ZIC2 – Zinc finger protein Zic2 in Gallus gallus

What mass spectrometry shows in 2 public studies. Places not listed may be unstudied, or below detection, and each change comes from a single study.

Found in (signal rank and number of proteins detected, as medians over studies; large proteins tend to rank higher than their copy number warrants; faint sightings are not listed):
chondrogenic micromass culture	no. 3100 of 5900 (1 study)
brain	no. 4100 of 6300 (1 study)

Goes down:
day 15 vs day 1 of chondrogenic culture [chondrogenic micromass cultures from chicken embryonic limb bud chondroprogenitor cells]: quantified only in Day 1 (n=3)
day 6 vs day 1 of chondrogenic culture [chondrogenic micromass cultures from chicken embryonic limb bud chondroprogenitor cells]: quantified only in Day 1 (n=3)